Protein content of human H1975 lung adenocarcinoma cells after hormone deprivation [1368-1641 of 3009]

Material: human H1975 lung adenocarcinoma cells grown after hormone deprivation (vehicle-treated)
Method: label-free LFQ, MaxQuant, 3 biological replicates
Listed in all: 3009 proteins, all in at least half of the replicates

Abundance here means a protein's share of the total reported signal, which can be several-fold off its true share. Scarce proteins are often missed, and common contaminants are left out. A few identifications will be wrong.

rank	gene name	protein	abundance (%)
1368	FAF2	FAS-associated factor 2	0.013
1369	PSMB8	Proteasome subunit beta type-8	0.013
1370	GOLM1	Golgi membrane protein 1	0.013
1371	HSBP1	Heat shock factor-binding protein 1	0.013
1372	FKBP2	Peptidyl-prolyl cis-trans isomerase FKBP2	0.013
1373	RANBP2	E3 SUMO-protein ligase RanBP2	0.013
1374	OCIAD1	OCIA domain-containing protein 1	0.013
1375	USP5	Ubiquitin carboxyl-terminal hydrolase 5	0.013
1376	GLOD4	Glyoxalase domain-containing protein 4	0.013
1377	REXO2	Oligoribonuclease, mitochondrial	0.013
1378	SFXN3	Sideroflexin-3	0.013
1379	ATP13A1	Endoplasmic reticulum transmembrane helix translocase	0.013
1380	SNRPB/SNRPN	Small nuclear ribonucleoprotein-associated proteins B and B'	0.013
1381	CHD4	Chromodomain-helicase-DNA-binding protein 4	0.013
1382	PDHA1	Pyruvate dehydrogenase E1 component subunit alpha, somatic form, mitochondrial	0.013
1383	KIF5B	Kinesin-1 heavy chain	0.013
1384	DHRS7	Dehydrogenase/reductase SDR family member 7	0.013
1385	CLPP	ATP-dependent Clp protease proteolytic subunit, mitochondrial	0.013
1386	NSF	Vesicle-fusing ATPase	0.013
1387	ATP6V1F	V-type proton ATPase subunit F	0.013
1388	GHITM	Growth hormone-inducible transmembrane protein	0.013
1389	SNRNP40	U5 small nuclear ribonucleoprotein 40 kDa protein	0.013
1390	WDR12	Ribosome biogenesis protein WDR12	0.013
1391	RAE1	mRNA export factor RAE1	0.013
1392	ATXN2L	Ataxin-2-like protein	0.013
1393	ARF6	ADP-ribosylation factor 6	0.013
1394	PFDN4	Prefoldin subunit 4	0.013
1395	PHPT1	14 kDa phosphohistidine phosphatase	0.013
1396	NAA50	N-alpha-acetyltransferase 50	0.013
1397	COLGALT1	Procollagen galactosyltransferase 1	0.013
1398	AP2A1	AP-2 complex subunit alpha-1	0.013
1399	WBP11	WW domain-binding protein 11	0.013
1400	ITGA2	Integrin alpha-2	0.013
1401	CTSA	Lysosomal protective protein	0.013
1402	LRWD1	Leucine-rich repeat and WD repeat-containing protein 1	0.013
1403	SAMM50	Sorting and assembly machinery component 50 homolog	0.013
1404	UAP1	UDP-N-acetylhexosamine pyrophosphorylase	0.013
1405	TTN	Titin	0.013
1406	GMFB	Glia maturation factor beta	0.013
1407	SMARCC2	SWI/SNF complex subunit SMARCC2	0.013
1408	SF3B6	Splicing factor 3B subunit 6	0.013
1409	BACC1	BPTF-associated chromatin complex component 1	0.013
1410	SLC25A1	Tricarboxylate transport protein, mitochondrial	0.013
1411	EEA1	Early endosome antigen 1	0.013
1412	IGBP1	Immunoglobulin-binding protein 1	0.013
1413	IGF2BP3	Insulin-like growth factor 2 mRNA-binding protein 3	0.013
1414	UTP18	U3 small nucleolar RNA-associated protein 18 homolog	0.013
1415	RFC4	Replication factor C subunit 4	0.013
1416	DNAAF5	Dynein axonemal assembly factor 5	0.013
1417	ALDH9A1	4-trimethylaminobutyraldehyde dehydrogenase	0.012
1418	EMC7	Endoplasmic reticulum membrane protein complex subunit 7	0.012
1419	PLOD2	Procollagen-lysine,2-oxoglutarate 5-dioxygenase 2	0.012
1420	MRPL45	Large ribosomal subunit protein mL45	0.012
1421	DNM1L	Dynamin-1-like protein	0.012
1422	LSM4	U6 snRNA-associated Sm-like protein LSm4	0.012
1423	VAC14	Protein VAC14 homolog	0.012
1424	NDUFA13	NADH dehydrogenase [ubiquinone] 1 alpha subcomplex subunit 13	0.012
1425	TOR1AIP2	Torsin-1A-interacting protein 2	0.012
1426	DIAPH1	Protein diaphanous homolog 1	0.012
1427	DLG1	Disks large homolog 1	0.012
1428	IK	Protein Red	0.012
1429	CSTF1	Cleavage stimulation factor subunit 1	0.012
1430	GTF2F2	General transcription factor IIF subunit 2	0.012
1431	STOM	Stomatin	0.012
1432	PGRMC2	Membrane-associated progesterone receptor component 2	0.012
1433	RPRD1B	Regulation of nuclear pre-mRNA domain-containing protein 1B	0.012
1434	CDC5L	Cell division cycle 5-like protein	0.012
1435	PGP	Glycerol-3-phosphate phosphatase	0.012
1436	CRIP1	Cysteine-rich protein 1	0.012
1437	EMG1	Ribosomal RNA small subunit methyltransferase NEP1	0.012
1438	SIRPA	Tyrosine-protein phosphatase non-receptor type substrate 1	0.012
1439	TNFAIP2	Tumor necrosis factor alpha-induced protein 2	0.012
1440	PI4K2A	Phosphatidylinositol 4-kinase type 2-alpha	0.012
1441	MRPL49	Large ribosomal subunit protein mL49	0.012
1442	TP53I3	Quinone oxidoreductase PIG3	0.012
1443	PYCR2	Pyrroline-5-carboxylate reductase 2	0.012
1444	NDUFA4	Cytochrome c oxidase subunit NDUFA4	0.012
1445	TCEA1	Transcription elongation factor A protein 1	0.012
1446	USP14	Ubiquitin carboxyl-terminal hydrolase 14	0.012
1447	MCAM	Cell surface glycoprotein MUC18	0.012
1448	SMAP	Small acidic protein	0.012
1449	ITGA6	Integrin alpha-6	0.012
1450	STT3A	Dolichyl-diphosphooligosaccharide--protein glycosyltransferase subunit STT3A	0.012
1451	PPP1R12A	Protein phosphatase 1 regulatory subunit 12A	0.012
1452	STX7	Syntaxin-7	0.012
1453	UBE2G2	Ubiquitin-conjugating enzyme E2 G2	0.012
1454	PTPN1	Tyrosine-protein phosphatase non-receptor type 1	0.012
1455	PAM16	Mitochondrial import inner membrane translocase subunit TIM16	0.012
1456	ATP2B1	Plasma membrane calcium-transporting ATPase 1	0.012
1457	MESD	LRP chaperone MESD	0.012
1458	PROCR	Endothelial protein C receptor	0.012
1459	CPPED1	Serine/threonine-protein phosphatase CPPED1	0.012
1460	ALDH7A1	Alpha-aminoadipic semialdehyde dehydrogenase	0.012
1461	MRPS22	Small ribosomal subunit protein mS22	0.012
1462	ATP1B1	Sodium/potassium-transporting ATPase subunit beta-1	0.012
1463	GATAD2A	Transcriptional repressor p66-alpha	0.012
1464	GFPT1	Glutamine--fructose-6-phosphate aminotransferase [isomerizing] 1	0.012
1465	NDUFS4	NADH dehydrogenase [ubiquinone] iron-sulfur protein 4, mitochondrial	0.012
1466	MRPL15	Large ribosomal subunit protein uL15m	0.012
1467	SEC31A	Protein transport protein Sec31A	0.012
1468	RANBP3	Ran-binding protein 3	0.012
1469	UBR7	Putative E3 ubiquitin-protein ligase UBR7	0.012
1470	EIF4G2	Eukaryotic translation initiation factor 4 gamma 2	0.012
1471	PSMD12	26S proteasome non-ATPase regulatory subunit 12	0.012
1472	SMCHD1	Structural maintenance of chromosomes flexible hinge domain-containing protein 1	0.012
1473	CHMP4B	Charged multivesicular body protein 4b	0.012
1474	FASTKD5	FAST kinase domain-containing protein 5, mitochondrial	0.012
1475	PSMD8	26S proteasome non-ATPase regulatory subunit 8	0.012
1476	MRPS23	Small ribosomal subunit protein mS23	0.012
1477	WDR77	Methylosome protein WDR77	0.012
1478	SENP3	Sentrin-specific protease 3	0.012
1479	PFN2	Profilin-2	0.012
1480	PDXK	Pyridoxal kinase	0.012
1481	PRPF6	Pre-mRNA-processing factor 6	0.012
1482	PRMT5	Protein arginine N-methyltransferase 5	0.012
1483	DHX36	ATP-dependent DNA/RNA helicase DHX36	0.012
1484	PPP2R2A	Serine/threonine-protein phosphatase 2A 55 kDa regulatory subunit B alpha isoform	0.012
1485	GCN1	Stalled ribosome sensor GCN1	0.012
1486	SLC25A4	ADP/ATP translocase 1	0.012
1487	GNAS	Guanine nucleotide-binding protein G(s) subunit alpha isoforms short	0.012
1488	BLVRA	Biliverdin reductase A	0.012
1489	FXN	Frataxin, mitochondrial	0.012
1490	GGCT	Gamma-glutamylcyclotransferase	0.012
1491	CCNK	Cyclin-K	0.012
1492	CCDC51	Mitochondrial potassium channel	0.012
1493	ATG3	Ubiquitin-like-conjugating enzyme ATG3	0.012
1494	NCAPD2	Condensin complex subunit 1	0.012
1495	TYMP	Thymidine phosphorylase	0.011
1496	STAT1	Signal transducer and activator of transcription 1-alpha/beta	0.011
1497	TOR1AIP1	Torsin-1A-interacting protein 1	0.011
1498	GTPBP4	GTP-binding protein 4	0.011
1499	MAGED2	Melanoma-associated antigen D2	0.011
1500	MTA2	Metastasis-associated protein MTA2	0.011
1501	GIPC1	PDZ domain-containing protein GIPC1	0.011
1502	HEATR1	HEAT repeat-containing protein 1	0.011
1503	PBDC1	Protein PBDC1	0.011
1504	IMPDH1	Inosine-5'-monophosphate dehydrogenase 1	0.011
1505	CKB	Creatine kinase B-type	0.011
1506	POLE3	DNA polymerase epsilon subunit 3	0.011
1507	UCK2	Uridine-cytidine kinase 2	0.011
1508	AKAP9	A-kinase anchor protein 9	0.011
1509	NPTN	Neuroplastin	0.011
1510	NDRG3	Protein NDRG3	0.011
1511	PRPF4	U4/U6 small nuclear ribonucleoprotein Prp4	0.011
1512	LBR	Delta(14)-sterol reductase LBR	0.011
1513	DNPEP	Aspartyl aminopeptidase	0.011
1514	DDX19A	ATP-dependent RNA helicase DDX19A	0.011
1515	MPST	3-mercaptopyruvate sulfurtransferase	0.011
1516	PSAT1	Phosphoserine aminotransferase	0.011
1517	COPS3	COP9 signalosome complex subunit 3	0.011
1518	DYNLT3	Dynein light chain Tctex-type 3	0.011
1519	BAIAP2L1	BAR/IMD domain-containing adapter protein 2-like 1	0.011
1520	NCSTN	Nicastrin	0.011
1521	CHERP	Calcium homeostasis endoplasmic reticulum protein	0.011
1522	KPNA6	Importin subunit alpha-7	0.011
1523	ALDH3B1	Aldehyde dehydrogenase family 3 member B1	0.011
1524	HDHD5	Haloacid dehalogenase-like hydrolase domain-containing 5	0.011
1525	LSM7	U6 snRNA-associated Sm-like protein LSm7	0.011
1526	L1RE1	LINE-1 retrotransposable element ORF1 protein	0.011
1527	ISG15	Ubiquitin-like protein ISG15	0.011
1528	CPD	Carboxypeptidase D	0.011
1529	TOMM34	Mitochondrial import receptor subunit TOM34	0.011
1530	HAT1	Histone acetyltransferase type B catalytic subunit	0.011
1531	SERPINE1	Plasminogen activator inhibitor 1	0.011
1532	MAPK1	Mitogen-activated protein kinase 1	0.011
1533	PPP1CB	Serine/threonine-protein phosphatase PP1-beta catalytic subunit	0.011
1534	PITPNB	Phosphatidylinositol transfer protein beta isoform	0.011
1535	PSMD5	26S proteasome non-ATPase regulatory subunit 5	0.011
1536	NCLN	BOS complex subunit NCLN	0.011
1537	COX20	Cytochrome c oxidase assembly protein COX20, mitochondrial	0.011
1538	SCP2	Sterol carrier protein 2	0.011
1539	CTSC	Dipeptidyl peptidase 1	0.011
1540	IVD	Isovaleryl-CoA dehydrogenase, mitochondrial	0.011
1541	PRPF3	U4/U6 small nuclear ribonucleoprotein Prp3	0.011
1542	TST	Thiosulfate sulfurtransferase	0.011
1543	SMARCA5	SWI/SNF-related matrix-associated actin-dependent regulator of chromatin subfamily A member 5	0.011
1544	BIN1	Myc box-dependent-interacting protein 1	0.011
1545	FOSL1	Fos-related antigen 1	0.011
1546	CFL2	Cofilin-2	0.011
1547	DNAJC13	DnaJ homolog subfamily C member 13	0.011
1548	VCPIP1	Deubiquitinating protein VCPIP1	0.011
1549	PPP6R1	Serine/threonine-protein phosphatase 6 regulatory subunit 1	0.011
1550	PLOD3	Multifunctional procollagen lysine hydroxylase and glycosyltransferase LH3	0.011
1551	VPS26A	Vacuolar protein sorting-associated protein 26A	0.011
1552	AGFG1	Arf-GAP domain and FG repeat-containing protein 1	0.011
1553	ESYT2	Extended synaptotagmin-2	0.011
1554	NCAPG	Condensin complex subunit 3	0.011
1555	HSD17B12	Very-long-chain 3-oxoacyl-CoA reductase	0.011
1556	RAC2	Ras-related C3 botulinum toxin substrate 2	0.011
1557	POLDIP2	Polymerase delta-interacting protein 2	0.011
1558	EPB41L2	Band 4.1-like protein 2	0.011
1559	BAG6	Large proline-rich protein BAG6	0.011
1560	PELP1	Proline-, glutamic acid- and leucine-rich protein 1	0.011
1561	MOGS	Mannosyl-oligosaccharide glucosidase	0.011
1562	ACO1	Cytoplasmic aconitate hydratase	0.011
1563	RIDA	2-iminobutanoate/2-iminopropanoate deaminase	0.011
1564	CPOX	Oxygen-dependent coproporphyrinogen-III oxidase, mitochondrial	0.011
1565	P4HA2	Prolyl 4-hydroxylase subunit alpha-2	0.011
1566	HCCS	Holocytochrome c-type synthase	0.011
1567	ABCF1	ATP-binding cassette sub-family F member 1	0.011
1568	MFF	Mitochondrial fission factor	0.011
1569	GTF2A1	Transcription initiation factor IIA subunit 1	0.011
1570	CNP	2',3'-cyclic-nucleotide 3'-phosphodiesterase	0.011
1571	DNAJC3	DnaJ homolog subfamily C member 3	0.011
1572	PRPSAP2	Phosphoribosyl pyrophosphate synthase-associated protein 2	0.011
1573	GNL3	Guanine nucleotide-binding protein-like 3	0.011
1574	TMED4	Transmembrane emp24 domain-containing protein 4	0.011
1575	UQCC2	Ubiquinol-cytochrome c reductase complex assembly factor 2	0.011
1576	MYO1B	Unconventional myosin-Ib	0.011
1577	MACROD1	ADP-ribose glycohydrolase MACROD1	0.011
1578	UBAP2	Ubiquitin-associated protein 2	0.011
1579	WDR18	WD repeat-containing protein 18	0.011
1580	PITRM1	Presequence protease, mitochondrial	0.011
1581	GSKIP	GSK3B-interacting protein	0.011
1582	SEPTIN10	Septin-10	0.011
1583	UCHL5	Ubiquitin carboxyl-terminal hydrolase isozyme L5	0.011
1584	EIF2A	Eukaryotic translation initiation factor 2A	0.011
1585	MRPL39	Large ribosomal subunit protein mL39	0.011
1586	STXBP2	Syntaxin-binding protein 2	0.01
1587	HLA-C	HLA class I histocompatibility antigen, C alpha chain	0.01
1588	TBL3	Transducin beta-like protein 3	0.01
1589	MAP2K1	Dual specificity mitogen-activated protein kinase kinase 1	0.01
1590	PML	Protein PML	0.01
1591	M6PR	Cation-dependent mannose-6-phosphate receptor	0.01
1592	SNAP23	Synaptosomal-associated protein 23	0.01
1593	CARS1	Cysteine--tRNA ligase, cytoplasmic	0.01
1594	UHRF1	E3 ubiquitin-protein ligase UHRF1	0.01
1595	MRE11	Double-strand break repair protein MRE11	0.01
1596	SYPL1	Synaptophysin-like protein 1	0.01
1597	CLIP1	CAP-Gly domain-containing linker protein 1	0.01
1598	DPM1	Dolichol-phosphate mannosyltransferase subunit 1	0.01
1599	IPO9	Importin-9	0.01
1600	COX7A2	Cytochrome c oxidase subunit 7A2, mitochondrial	0.01
1601	SNAP29	Synaptosomal-associated protein 29	0.01
1602	RPA1	Replication protein A 70 kDa DNA-binding subunit	0.01
1603	ACAA2	3-ketoacyl-CoA thiolase, mitochondrial	0.01
1604	GOLGA5	Golgin subfamily A member 5	0.01
1605	SDCBP	Syntenin-1	0.01
1606	TRMT10C	tRNA methyltransferase 10 homolog C	0.01
1607	DARS2	Aspartate--tRNA ligase, mitochondrial	0.01
1608	TMED1	Transmembrane emp24 domain-containing protein 1	0.01
1609	PGAM5	Serine/threonine-protein phosphatase PGAM5, mitochondrial	0.01
1610	TKFC	Triokinase/FMN cyclase	0.01
1611	TM9SF2	Transmembrane 9 superfamily member 2	0.01
1612	USP10	Ubiquitin carboxyl-terminal hydrolase 10	0.01
1613	PLOD1	Procollagen-lysine,2-oxoglutarate 5-dioxygenase 1	0.01
1614	MED15	Mediator of RNA polymerase II transcription subunit 15	0.01
1615	MRRF	Ribosome-recycling factor, mitochondrial	0.01
1616	SCOC	Short coiled-coil protein	0.01
1617	METTL1	tRNA (guanine-N(7)-)-methyltransferase	0.01
1618	EIF2B5	Translation initiation factor eIF2B subunit epsilon	0.01
1619	NUP205	Nuclear pore complex protein Nup205	0.01
1620	NOL3	Nucleolar protein 3	0.01
1621	PTPRF	Receptor-type tyrosine-protein phosphatase F	0.01
1622	PTRH2	Peptidyl-tRNA hydrolase 2, mitochondrial	0.01
1623	DYNC1LI1	Cytoplasmic dynein 1 light intermediate chain 1	0.01
1624	MRPS28	Small ribosomal subunit protein bS1m	0.01
1625	CMPK1	UMP-CMP kinase	0.01
1626	DDX47	Probable ATP-dependent RNA helicase DDX47	0.01
1627	IDE	Insulin-degrading enzyme	0.01
1628	UBE2K	Ubiquitin-conjugating enzyme E2 K	0.01
1629	HTRA2	Serine protease HTRA2, mitochondrial	0.01
1630	POLR2C	DNA-directed RNA polymerase II subunit RPB3	0.01
1631	ABHD10	Palmitoyl-protein thioesterase ABHD10, mitochondrial	0.01
1632	YTHDF2	YTH domain-containing family protein 2	0.0099
1633	GNS	N-acetylglucosamine-6-sulfatase	0.0099
1634	NUP43	Nucleoporin Nup43	0.0099
1635	TTC1	Tetratricopeptide repeat protein 1	0.0099
1636	NRBP1	Nuclear receptor-binding protein	0.0099
1637	SEC24C	Protein transport protein Sec24C	0.0099
1638	NCOA5	Nuclear receptor coactivator 5	0.0099
1639	TOMM6	Mitochondrial import receptor subunit TOM6 homolog	0.0099
1640	RFC2	Replication factor C subunit 2	0.0099
1641	SAE1	SUMO-activating enzyme subunit 1	0.0099